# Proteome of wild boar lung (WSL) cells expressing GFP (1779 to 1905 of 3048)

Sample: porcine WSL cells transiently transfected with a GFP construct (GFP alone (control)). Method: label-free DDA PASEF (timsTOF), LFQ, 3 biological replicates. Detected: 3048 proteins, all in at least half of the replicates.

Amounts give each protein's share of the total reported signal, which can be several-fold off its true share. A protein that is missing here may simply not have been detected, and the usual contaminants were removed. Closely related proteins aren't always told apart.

| Rank | Gene or accession | Description | Share (ppm) |
| --- | --- | --- | --- |
| 1779 | ENSSSCP00000011771 | ENSSSCG00000011036 signal transducing adaptor molecule - VGNC Symbol VGNC:95520 | 75 |
| 1780 | ENSSSCP00000005158 | ENSSSCG00000004789 thrombospondin 1 - VGNC Symbol VGNC:93946 | 75 |
| 1781 | ENSSSCP00000040831 | ENSSSCG00000000697 chromodomain helicase DNA binding protein 4 - VGNC Symbol VGNC:99707 | 75 |
| 1782 | ENSSSCP00000005311 | ENSSSCG00000004935 3-hydroxyacyl-CoA dehydratase 3 - VGNC Symbol VGNC:88767 | 75 |
| 1783 | ENSSSCP00000060982 | ENSSSCG00000017529 chromobox 1 - VGNC Symbol VGNC:97914 | 75 |
| 1784 | ENSSSCP00000011874 | ENSSSCG00000011134 RNA binding motif protein 17 - VGNC Symbol VGNC:95825 | 75 |
| 1785 | ENSSSCP00000013907 | ENSSSCG00000024015 fatty acid desaturase 1 - VGNC Symbol VGNC:87875 | 75 |
| 1786 | ENSSSCP00000074335 | ENSSSCG00000014285 septin 8 - VGNC Symbol VGNC:92725 | 75 |
| 1787 | ENSSSCP00000022308 | ENSSSCG00000012486 cleavage stimulation factor subunit 2 - VGNC Symbol VGNC:87050 | 75 |
| 1788 | ENSSSCP00000034338 | ENSSSCG00000007287 glutathione synthetase - VGNC Symbol VGNC:96338 | 75 |
| 1789 | ENSSSCP00000014993 | ENSSSCG00000014100 tubulin folding cofactor A - VGNC Symbol VGNC:93783 | 74 |
| 1790 | ENSSSCP00000064226 | ENSSSCG00000033842 craniofacial development protein 1 - VGNC Symbol VGNC:86610 | 74 |
| 1791 | ENSSSCP00000048164 | ENSSSCG00000025264 polyglutamine binding protein 1 - VGNC Symbol VGNC:91767 | 74 |
| 1792 | ENSSSCP00000047583 | ENSSSCG00000024486 hook microtubule tethering protein 3 - VGNC Symbol VGNC:98037 | 74 |
| 1793 | ENSSSCP00000032974 | ENSSSCG00000035344 ubiquitin conjugating enzyme E2 S - VGNC Symbol VGNC:94651 | 74 |
| 1794 | ENSSSCP00000023934 | ENSSSCG00000027526 of 1 Hsap:mannosidase alpha class 1B member 1 - HGNC:6823 | 74 |
| 1795 | ENSSSCP00000058246 | ENSSSCG00000001554 SRSF protein kinase 1 - VGNC Symbol VGNC:93462 | 74 |
| 1796 | ENSSSCP00000025087 | ENSSSCG00000025565 of 3 Hsap:NODAL modulator 3 - HGNC:25242 | 74 |
| 1797 | ENSSSCP00000034615 | ENSSSCG00000014244 phosphorylated adaptor for RNA export - VGNC Symbol VGNC:91367 | 74 |
| 1798 | ENSSSCP00000069239 | ENSSSCG00000035488 WD repeat domain 44 - VGNC Symbol VGNC:94921 | 74 |
| 1799 | ENSSSCP00000029954 | ENSSSCG00000012166 spermine synthase - HGNC:11123 | 74 |
| 1800 | ENSSSCP00000043000 | ENSSSCG00000036114 ribosomal protein L22 like 1 - HGNC:27610 | 74 |
| 1801 | ENSSSCP00000035918 | ENSSSCG00000013857 epidermal growth factor receptor pathway substrate 15 like 1 - VGNC Symbol VGNC:87748 | 74 |
| 1802 | ENSSSCP00000023218 | ENSSSCG00000027307 NADH:ubiquinone oxidoreductase subunit A11 - VGNC Symbol VGNC:100310 | 74 |
| 1803 | ENSSSCP00000063774 | ENSSSCG00000036210 dynein cytoplasmic 1 light intermediate chain 2 - VGNC Symbol VGNC:87498 | 74 |
| 1804 | ENSSSCP00000035103 | ENSSSCG00000016090 spermatosis associated serine rich 2 like - VGNC Symbol VGNC:96047 | 73 |
| 1805 | ENSSSCP00000005742 | ENSSSCG00000050320 of 1 Hsap:translocase of outer mitochondrial membrane 5 - HGNC:31369 | 73 |
| 1806 | ENSSSCP00000065948 | ENSSSCG00000011113 nudix hydrolase 5 - VGNC Symbol VGNC:96458 | 73 |
| 1807 | ENSSSCP00000060409 | ENSSSCG00000010508 transmembrane 9 superfamily member 3 - VGNC Symbol VGNC:94037 | 73 |
| 1808 | ENSSSCP00000014385 | ENSSSCG00000013539 ral transcription factor IIF subunit 1 - VGNC Symbol VGNC:88732 | 73 |
| 1809 | ENSSSCP00000064124 | ENSSSCG00000031802 dehydrogenase/reductase 7B - VGNC Symbol VGNC:87284 | 73 |
| 1810 | ENSSSCP00000061175 | ENSSSCG00000031236 GLI pathosis related 2 - VGNC Symbol VGNC:98023 | 73 |
| 1811 | ENSSSCP00000017737 | ENSSSCG00000016747 NudC domain containing 3 - VGNC Symbol VGNC:90951 | 73 |
| 1812 | ENSSSCP00000066856 | ENSSSCG00000025454 RNA polymerase II subunit C - VGNC Symbol VGNC:91648 | 73 |
| 1813 | ENSSSCP00000072357 | ENSSSCG00000030177 EBNA1 binding protein 2 - VGNC Symbol VGNC:87528 | 73 |
| 1814 | ENSSSCP00000051131 | ENSSSCG00000009741 pseudouridine synthase 1 - VGNC Symbol VGNC:98227 | 73 |
| 1815 | SCAMP1 | Secretory carrier-associated membrane protein 1 | 73 |
| 1816 | ENSSSCP00000023646 | ENSSSCG00000003489 ER membrane protein complex subunit 1 - VGNC Symbol VGNC:97050 | 73 |
| 1817 | ENSSSCP00000004876 | ENSSSCG00000004522 malic enzyme 2 - VGNC Symbol VGNC:90096 | 73 |
| 1818 | ENSSSCP00000032398 | ENSSSCG00000027278 ADP ribosylation factor like GTPase 6 - VGNC Symbol VGNC:85524 | 73 |
| 1819 | ENSSSCP00000013944 | ENSSSCG00000013110 transmembrane protein 109 - VGNC Symbol VGNC:94066 | 73 |
| 1820 | ENSSSCP00000046262 | ENSSSCG00000020758 N-ribosyldihydronicotinamide:quinone reductase 2 - VGNC Symbol VGNC:90867 | 73 |
| 1821 | ENSSSCP00000051721 | ENSSSCG00000012884 protein phosphatase 6 regulatory subunit 3 - VGNC Symbol VGNC:91762 | 72 |
| 1822 | ENSSSCP00000060632 | ENSSSCG00000035967 zinc finger CCCH-type containing 18 - VGNC Symbol VGNC:95095 | 72 |
| 1823 | ENSSSCP00000048595 | ENSSSCG00000016616 FAM3 metabolism regulating signaling molecule C - VGNC Symbol VGNC:87969 | 72 |
| 1824 | ENSSSCP00000066301 | ENSSSCG00000015949 solute carrier family 25 member 12 - VGNC Symbol VGNC:95502 | 72 |
| 1825 | ENSSSCP00000021799 | ENSSSCG00000024864 ataxin 10 - VGNC Symbol VGNC:85688 | 72 |
| 1826 | ENSSSCP00000065906 | ENSSSCG00000040912 sorting nexin 6 - VGNC Symbol VGNC:93323 | 72 |
| 1827 | ENSSSCP00000047804 | ENSSSCG00000000094 Sad1 and UNC84 domain containing 2 - VGNC Symbol VGNC:93619 | 72 |
| 1828 | ENSSSCP00000024376 | ENSSSCG00000023807 aconitase 1 - VGNC Symbol VGNC:95539 | 72 |
| 1829 | ENSSSCP00000043833 | ENSSSCG00000018049 solute carrier family 5 member 10 - NCBI gene (formerly Entrezgene) 497235 | 72 |
| 1830 | ENSSSCP00000046655 | ENSSSCG00000016291 GRB10 interacting GYF protein 2 - VGNC Symbol VGNC:95551 | 72 |
| 1831 | ENSSSCP00000070461 | ENSSSCG00000009594 serine palmitoyltransferase long chain base subunit 1 - VGNC Symbol VGNC:93439 | 72 |
| 1832 | ENSSSCP00000064247 | ENSSSCG00000003637 MAP7 domain containing 1 - VGNC Symbol VGNC:89993 | 72 |
| 1833 | ENSSSCP00000016289 | ENSSSCG00000015360 ankyrin repeat and MYND domain containing 2 - VGNC Symbol VGNC:85319 | 71 |
| 1834 | ENSSSCP00000040877 | ENSSSCG00000011822 OPA1 mitochondrial dynamin like GTPase - VGNC Symbol VGNC:91045 | 71 |
| 1835 | ENSSSCP00000004101 | ENSSSCG00000003791 serine and arginine rich splicing factor 11 - VGNC Symbol VGNC:93473 | 71 |
| 1836 | ENSSSCP00000003349 | ENSSSCG00000003093 symplekin - VGNC Symbol VGNC:93658 | 71 |
| 1837 | ENSSSCP00000052805 | ENSSSCG00000034859 GADD45G interacting protein 1 - VGNC Symbol VGNC:99751 | 71 |
| 1838 | ENSSSCP00000012906 | ENSSSCG00000012123 RAB9A member RAS onco family - VGNC Symbol VGNC:98277 | 71 |
| 1839 | ENSSSCP00000073289 | ENSSSCG00000024578 pleckstrin homology like domain family B member 1 - VGNC Symbol VGNC:91398 | 71 |
| 1840 | ENSSSCP00000043450 | ENSSSCG00000016874 poly(A) binding protein interacting protein 1 - HGNC:16945 | 71 |
| 1841 | ENSSSCP00000047609 | ENSSSCG00000017340 dephospho-CoA kinase domain containing - VGNC Symbol VGNC:97958 | 71 |
| 1842 | ENSSSCP00000045107 | ENSSSCG00000023080 tripeptidyl peptidase 1 - VGNC Symbol VGNC:94342 | 71 |
| 1843 | ENSSSCP00000039404 | ENSSSCG00000036383 galectin 3 binding protein - VGNC Symbol VGNC:89695 | 71 |
| 1844 | ENSSSCP00000046230 | ENSSSCG00000011804 replication factor C subunit 4 - VGNC Symbol VGNC:92234 | 71 |
| 1845 | ENSSSCP00000005216 | ENSSSCG00000004847 M-phase phosphoprotein 10 - VGNC Symbol VGNC:90322 | 70 |
| 1846 | ENSSSCP00000027024 | ENSSSCG00000030535 sorting nexin 9 - VGNC Symbol VGNC:93326 | 70 |
| 1847 | ENSSSCP00000030626 | ENSSSCG00000040183 cyclin dependent kinase 6 - HGNC:1777 | 70 |
| 1848 | ENSSSCP00000009188 | ENSSSCG00000008619 DEAD-box helicase 1 - VGNC Symbol VGNC:87213 | 70 |
| 1849 | ENSSSCP00000025588 | ENSSSCG00000024752 aldehyde dehydrogenase 4 family member A1 - VGNC Symbol VGNC:85240 | 70 |
| 1850 | ENSSSCP00000060089 | ENSSSCG00000022478 serine/threonine kinase 10 - HGNC:11388 | 70 |
| 1851 | ENSSSCP00000044114 | ENSSSCG00000040383 microfibril associated protein 1 - VGNC Symbol VGNC:90172 | 70 |
| 1852 | ENSSSCP00000018877 | ENSSSCG00000017817 pre-mRNA processing factor 8 - VGNC Symbol VGNC:91846 | 70 |
| 1853 | ENSSSCP00000011168 | ENSSSCG00000010479 retinol binding protein 4 - VGNC Symbol VGNC:92164 | 70 |
| 1854 | ENSSSCP00000063666 | ENSSSCG00000007786 ring finger protein 40 - VGNC Symbol VGNC:92393 | 70 |
| 1855 | ENSSSCP00000026577 | ENSSSCG00000028343 mitochondrial ribosomal protein L9 - VGNC Symbol VGNC:90380 | 70 |
| 1856 | ENSSSCP00000034055 | ENSSSCG00000016658 anillin actin binding protein - VGNC Symbol VGNC:85353 | 70 |
| 1857 | ENSSSCP00000069681 | ENSSSCG00000004394 ribosome production factor 2 homolog - VGNC Symbol VGNC:92422 | 70 |
| 1858 | ENSSSCP00000051974 | ENSSSCG00000038423 galactosidase alpha - VGNC Symbol VGNC:88474 | 69 |
| 1859 | ENSSSCP00000029382 | ENSSSCG00000007507 phosphoenolpyruvate carboxykinase 1 - VGNC Symbol VGNC:96469 | 69 |
| 1860 | ENSSSCP00000031568 | ENSSSCG00000015568 ring finger protein 2 - VGNC Symbol VGNC:92377 | 69 |
| 1861 | ENSSSCP00000065913 | ENSSSCG00000011506 ubiquitin like modifier activating enzyme 3 - HGNC:12470 | 69 |
| 1862 | ENSSSCP00000041035 | ENSSSCG00000034905 mevalonate diphosphate decarboxylase - VGNC Symbol VGNC:90489 | 69 |
| 1863 | ENSSSCP00000040562 | ENSSSCG00000027444 staufen double-stranded RNA binding protein 1 - VGNC Symbol VGNC:95525 | 69 |
| 1864 | ENSSSCP00000014476 | ENSSSCG00000013622 transmembrane protein 205 - VGNC Symbol VGNC:94134 | 69 |
| 1865 | ENSSSCP00000005999 | ENSSSCG00000005600 protein phosphatase 6 catalytic subunit - VGNC Symbol VGNC:98219 | 69 |
| 1866 | ENSSSCP00000039891 | ENSSSCG00000001927 hexosaminidase subunit alpha - NCBI gene (formerly Entrezgene) 100142664 | 69 |
| 1867 | ENSSSCP00000050412 | ENSSSCG00000023709 protein tyrosine phosphatase receptor type J - VGNC Symbol VGNC:91990 | 69 |
| 1868 | ENSSSCP00000011315 | ENSSSCG00000010621 adducin 3 - VGNC Symbol VGNC:85118 | 69 |
| 1869 | ENSSSCP00000031179 | ENSSSCG00000016406 extended synaptotagmin 2 - VGNC Symbol VGNC:87797 | 69 |
| 1870 | ENSSSCP00000010767 | ENSSSCG00000010094 synaptosome associated protein 29 - VGNC Symbol VGNC:93278 | 69 |
| 1871 | ENSSSCP00000059301 | ENSSSCG00000015105 solute carrier family 37 member 4 - VGNC Symbol VGNC:93092 | 69 |
| 1872 | ENSSSCP00000042114 | ENSSSCG00000035669 of 1 Hsap:AHNAK nucleoprotein 2 - HGNC:20125 | 69 |
| 1873 | ENSSSCP00000031819 | ENSSSCG00000008368 UDP-glucose pyrophosphorylase 2 - VGNC Symbol VGNC:98400 | 69 |
| 1874 | ENSSSCP00000053005 | ENSSSCG00000008785 family with sequence similarity 114 member A1 - VGNC Symbol VGNC:87890 | 69 |
| 1875 | ENSSSCP00000055912 | ENSSSCG00000029097 regulator of chromosome condensation 1 - VGNC Symbol VGNC:92175 | 69 |
| 1876 | ENSSSCP00000035855 | ENSSSCG00000006500 ubiquilin 4 - VGNC Symbol VGNC:94666 | 68 |
| 1877 | ENSSSCP00000058534 | ENSSSCG00000040954 cleavage stimulation factor subunit 3 - VGNC Symbol VGNC:87052 | 68 |
| 1878 | ENSSSCP00000010454 | ENSSSCG00000009792 zinc finger CCHC-type containing 8 - VGNC Symbol VGNC:95112 | 68 |
| 1879 | GUSB | Beta-glucuronidase | 68 |
| 1880 | ENSSSCP00000007108 | ENSSSCG00000006665 splicing factor 3b subunit 4 - VGNC Symbol VGNC:98855 | 68 |
| 1881 | ENSSSCP00000061688 | ENSSSCG00000009946 spliceosome associated factor 3 U4/U6 recycling protein - VGNC Symbol VGNC:96595 | 68 |
| 1882 | ENSSSCP00000007561 | ENSSSCG00000007098 of 2 Hsap:D-aminoacyl-tRNA deacylase 1 - HGNC:16219 | 68 |
| 1883 | ENSSSCP00000051125 | ENSSSCG00000038191 activator of basal transcription 1 - VGNC Symbol VGNC:84992 | 68 |
| 1884 | ENSSSCP00000019919 | ENSSSCG00000028696 flap structure-specific endonuclease 1 - VGNC Symbol VGNC:88085 | 68 |
| 1885 | ENSSSCP00000067148 | ENSSSCG00000004092 methylenetetrahydrofolate dehydrogenase (NADP+ dependent) 1 like - VGNC Symbol VGNC:103129 | 68 |
| 1886 | ENSSSCP00000009507 | ENSSSCG00000008913 insulin like growth factor binding protein 7 - VGNC Symbol VGNC:89060 | 68 |
| 1887 | ENSSSCP00000056573 | ENSSSCG00000012583 acyl-CoA synthetase long chain family member 4 - VGNC Symbol VGNC:85033 | 68 |
| 1888 | ENSSSCP00000015721 | ENSSSCG00000014802 nuclear mitotic apparatus protein 1 - VGNC Symbol VGNC:90969 | 68 |
| 1889 | ENSSSCP00000062699 | ENSSSCG00000009185 alcohol dehydrogenase 5 (class III) chi polypeptide - NCBI gene (formerly Entrezgene) 100513555 | 68 |
| 1890 | ENSSSCP00000039527 | ENSSSCG00000026294 glia maturation factor beta - VGNC Symbol VGNC:88509 | 67 |
| 1891 | ENSSSCP00000041948 | ENSSSCG00000035771 mitochondrial ribosomal protein S22 - VGNC Symbol VGNC:90388 | 67 |
| 1892 | IKBKG | NF-kappa-B essential modulator | 67 |
| 1893 | ENSSSCP00000053534 | ENSSSCG00000013533 RAN binding protein 3 - VGNC Symbol VGNC:92079 | 67 |
| 1894 | ENSSSCP00000050994 | ENSSSCG00000016399 signal transducing adaptor molecule 2 - VGNC Symbol VGNC:95521 | 67 |
| 1895 | ENSSSCP00000044234 | ENSSSCG00000013249 cytoskeleton associated protein 5 - VGNC Symbol VGNC:86717 | 67 |
| 1896 | ENSSSCP00000046327 | ENSSSCG00000038772 IKBKB interacting protein - VGNC Symbol VGNC:103291 | 67 |
| 1897 | ENSSSCP00000057324 | ENSSSCG00000016928 RAB3D member RAS onco family - VGNC Symbol VGNC:98266 | 67 |
| 1898 | ENSSSCP00000068938 | ENSSSCG00000015009 protein O-glucosyltransferase 3 - HGNC:28496 | 67 |
| 1899 | ENSSSCP00000000230 | ENSSSCG00000000217 Rac GTPase activating protein 1 - VGNC Symbol VGNC:92050 | 67 |
| 1900 | ENSSSCP00000004124 | ENSSSCG00000003812 phosphoglucomutase 1 - VGNC Symbol VGNC:91355 | 67 |
| 1901 | ENSSSCP00000057851 | ENSSSCG00000000530 FYVE RhoGEF and PH domain containing 4 - VGNC Symbol VGNC:88097 | 67 |
| 1902 | ENSSSCP00000069043 | ENSSSCG00000008467 EMAP like 4 - VGNC Symbol VGNC:87685 | 66 |
| 1903 | ENSSSCP00000054680 | ENSSSCG00000010594 5-nucleotidase cytosolic II - VGNC Symbol VGNC:90920 | 66 |
| 1904 | ENSSSCP00000073877 | ENSSSCG00000030578 mitochondrial ribosomal protein L15 - VGNC Symbol VGNC:98820 | 66 |
| 1905 | ENSSSCP00000011787 | ENSSSCG00000011051 heat shock protein family A (Hsp70) member 14 - VGNC Symbol VGNC:96675 | 66 |